== Atr – Serine/threonine-protein kinase ATR, Mus musculus ==

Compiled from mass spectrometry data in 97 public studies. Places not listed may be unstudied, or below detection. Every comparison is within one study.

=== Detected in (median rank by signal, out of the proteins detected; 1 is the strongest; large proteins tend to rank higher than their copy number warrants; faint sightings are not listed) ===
  spermatocytes [#590 of 7000 (1 study)]
  cortical cultures [#510 of 4200 (1 study)]
  cortical cultures (Mus musculus with Human alphaherpesvirus 1) [#800 of 4100 (1 study)]
  saliva [#680 of 2700 (1 study)]
  Th17 cells [#1200 of 6000 (1 study)]
  round spermatids [#1300 of 6100 (2 studies, 410 to 2200)]
  cortical GFP-negative cells [#1100 of 3900 (2 studies, 820 to 1300)]
  fetal liver HSPCs [#1100 of 3800 (1 study)]
  mast cells [#1500 of 6600 (1 study)]
  naive CD4+ T cells [#1300 of 4500 (1 study)]
  testis [#1500 of 5500 (8 studies, middle half 480 to 1800)]
  alveolar macrophages [#1300 of 4000 (1 study)]
  MH22a cells [#1700 of 6300 (1 study)]
  spermatogonia [#2000 of 5900 (2 studies, 1400 to 2600)]
  cancer-associated fibroblasts [#2000 of 5500 (1 study)]
  Th2 cells [#2600 of 7200 (2 studies, 2300 to 2900)]
  somites [#2700 of 7500 (1 study)]
  activated CD4+ T cells [#2200 of 4600 (2 studies, 1700 to 2700)]
  anterior presomitic mesoderm [#2800 of 7500 (1 study)]
  embryo head [#2800 of 7400 (1 study)]
  posterior presomitic mesoderm [#2800 of 7400 (1 study)]
  B cells [#2800 of 7200 (2 studies, 1000 to 4500)]
  ML-1 cells [#2800 of 7100 (1 study)]
  activated B cells [#2900 of 7800 (2 studies, 2400 to 3400)]
  lymph node T cells [#2800 of 7000 (1 study)]
  T cells [#3000 of 7400 (1 study)]
  spleen [#3100 of 8100 (3 studies, 1400 to 6100)]
  NSC-34 cells [#2800 of 6300 (1 study)]
  N9 microglia [#2900 of 6300 (1 study)]
  bone marrow-derived macrophages [#3200 of 7100 (2 studies, 1000 to 5300)]
  embryonic stem cells [#3000 of 5700 (11 studies, middle half 2600 to 3700)]
  embryo [#3000 of 5700 (1 study)]
  head [#3000 of 5800 (1 study)]
  IMG microglial cells [#3600 of 7800 (2 studies, 2400 to 4800)]
  blood progenitor cells [#3700 of 8300 (1 study)]
  embryonic fibroblasts [#3600 of 7700 (5 studies, 790 to 4800)]
  cortical astrocytes [#3300 of 6500 (1 study)]
  immortalized macrophages [#2900 of 4900 (1 study)]
  CD8+ T cells [#3500 of 6800 (7 studies, 2500 to 4600)]
  microglia [#3600 of 7400 (1 study)]
  activated splenocytes [#3100 of 5000 (1 study)]
  spinal cord macrophages [#4000 of 8400 (1 study)]
  cytotoxic T cells [#3600 of 6800 (3 studies, 3100 to 3700)]
  mini-oocytes [#3400 of 6000 (1 study)]
  tenocytes [#3700 of 6200 (1 study)]
  colon [#4400 of 8700 (2 studies, 4400 to 4500)]
  Ba/F3 cells [#3500 of 5300 (2 studies, 3400 to 3600)]
  cortical neurons [#3400 of 4900 (1 study)]
  liver [#4800 of 9600 (2 studies, 2800 to 6900)]
  neocortex [#3500 of 5100 (1 study)]
  gastruloids [#3700 of 5500 (1 study)]
  B16-F10 cells [#4300 of 7400 (1 study)]
  retina [#4400 of 7300 (1 study)]
  MIN6 cells [#4800 of 8300 (1 study)]
  immortalized bone marrow-derived macrophages [#4200 of 6300 (1 study)]
  pluripotent stem cells [#4500 of 7000 (1 study)]
  bone marrow inflammatory monocytes [#4700 of 6700 (1 study)]

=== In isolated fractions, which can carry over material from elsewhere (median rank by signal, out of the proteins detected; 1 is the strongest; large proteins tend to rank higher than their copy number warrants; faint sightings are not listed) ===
  cortical cultures, culture medium [#220 of 2500 (1 study)]
  cortical cultures, culture medium (Mus musculus with Human alphaherpesvirus 1) [#260 of 2600 (1 study)]
  pluripotent stem cells, chromatin [#1400 of 5600 (1 study)]
  embryonic stem cells, chromatin [#2000 of 7900 (1 study)]

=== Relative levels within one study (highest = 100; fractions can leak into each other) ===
  fractions of 4T1 cells: small extracellular vesicles 100, blebbisomes 33, large extracellular vesicles 21, 2800 g pellet 11

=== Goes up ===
  LPS + IL-4 stimulation vs naive, in primary B cells from mouse lymph nodes, activated in culture: 16-fold (n=3)
  activated vs naive, in primary B cells from mouse lymph nodes: 1.9-fold (n=3)
  LPS and IL-4 (24 h) vs naive, in CD19+ B cells sorted from lymph nodes of adult C57BL/6 mice: 2-fold (n=3)
  anti-CD40 + IL-4 (40 h) vs naive, in B cells purified from lymph nodes of adult C57BL/6 mice: 3.4-fold (n=3)
  anti-IgM + anti-CD40 (40 h) vs naive, in B cells purified from lymph nodes of adult C57BL/6 mice: 4.5-fold (n=3)
  anti-IgM + anti-CD40 + IL-4 (40 h) vs naive, in B cells purified from lymph nodes of adult C57BL/6 mice: 3.9-fold (n=3)
  anti-IgM + IL-4 (40 h) vs naive, in B cells purified from lymph nodes of adult C57BL/6 mice: 3.5-fold (n=3)
  CD3/CD28 stimulation for 48 h vs not stimulated, Foxk1 knockout, in CD8+ T cells from wild-type mice: 1.9-fold (n=4)
  DSS colitis day 80 vs healthy, in decellularized extracellular matrix of colon from mice: 19-fold (n=5)
  LPS (6 h) vs untreated, in immortalized mouse macrophages (wild type): 1.7-fold (n=3)
  LPS (6 h) vs untreated, in MARCKS knockout cells, in immortalized mouse macrophages with CRISPR MARCKS knockout: 1.7-fold (n=3)
  LPS (24 h) vs untreated, in MARCKS knockout cells, in immortalized mouse macrophages with CRISPR MARCKS knockout: 1.7-fold (n=3)
  hepatocyte-specific HyD-LIR-Venus expression (Alb-Cre) vs HyD-LIR flox/flox control without Cre, in livers of 5-week-old HyD-LIR flox/flox mice: 1.3-fold
  high-fat diet vs normal chow diet, in liver of mice: 1.5-fold (n=8)
  zygotene vs leptotene spermatocytes, in sorted male germ cells from mouse testis: 3.6-fold (n=3)
  Mov10l1 conditional knockout vs littermate control, in testes of adult mice: 1.8-fold (n=5)

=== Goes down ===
  Compound 27 Elovl1 inhibitor (5 days) vs vehicle, in cytoplasmic fraction of bone marrow cells from INR leukemic mice co-cultured with bone marrow endothelial cells: 1.8-fold (n=3)
  Elp3 knockout vs control, both with 50 nM rapamycin, in mouse EPP2 pancreatic cancer cells with doxycycline-induced Cas9: 1.5-fold (n=5)
  CMTR1 conditional knockout (Emx1-Cre) vs wild type, in hippocampus of 10-week-old male mice: 1.4-fold (n=4)
  CCl4 vs olive oil control, in liver of male C57BL/6 mice: 1.7-fold (n=3)
  IL-4 and IL-33 vs untreated, in cultured primary mouse mast cells: 1.5-fold (n=4)
  IgE, IL-4 and IL-33 vs untreated, in cultured primary mouse mast cells: 1.5-fold (n=4)
  human aromatase overexpression (AROM+) vs wild type, in testis of 11-month-old male mice: 1.7-fold (n=3)

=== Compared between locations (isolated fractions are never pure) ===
  cerebellum vs hippocampus, males, in Mus musculus synaptic membranes: 2-fold higher (n=4)
  GFP-positive interneurons vs GFP-negative cells, both sham, in Mus musculus: 2.2-fold lower (n=6)
  nucleus vs cytosol, in mouse neural stem cells: 1.9-fold lower (n=4)

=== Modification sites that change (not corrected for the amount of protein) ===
  S431 phosphorylation (Q9JKK8): JAK2 V617F vs wild-type JAK2, both untreated, in mouse Ba/F3 pro-B cells expressing JAK2: 2.7-fold higher (n=4)
  S438 phosphorylation (Q9JKK8): MEK inhibitor vs DMSO, in mouse Ba/F3 pro-B cells expressing JAK2 V617F: quantified only in MEK inhibitor (n=4)
  S438 phosphorylation (Q9JKK8): HBSS starvation (1 h) vs fed DMEM, in ULK1-re-expressing cells, in ULK1/ULK2 double knockout mouse embryonic fibroblasts: 2.1-fold lower (n=5)